ATP-dependent 6-phosphofructokinase (PFKP) in Equus caballus

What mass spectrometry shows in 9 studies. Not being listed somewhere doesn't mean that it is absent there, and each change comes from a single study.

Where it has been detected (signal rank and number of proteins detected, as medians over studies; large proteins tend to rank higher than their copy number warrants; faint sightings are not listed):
- left ventricle — no. 180 of 3600 (2 studies, 110 to 250)
- left atrium — no. 220 of 3100 (3 studies, 200 to 360)
- right ventricle — no. 300 of 4600 (1 study)
- uterine fluid — no. 88 of 360 (1 study)
- right atrium — no. 360 of 3900 (2 studies, 220 to 500)
- articular cartilage — no. 520 of 3000 (1 study)
- synovial fluid — no. 280 of 670 (1 study)
- deep digital flexor tendon — no. 1200 of 3900 (1 study)
- superficial digital flexor tendon — no. 1300 of 4600 (1 study)
- common digital extensor tendon — no. 1300 of 3800 (1 study)
- endometrium — no. 1300 of 2000 (1 study)
- myofibroblasts — no. 1700 of 3200 (1 study)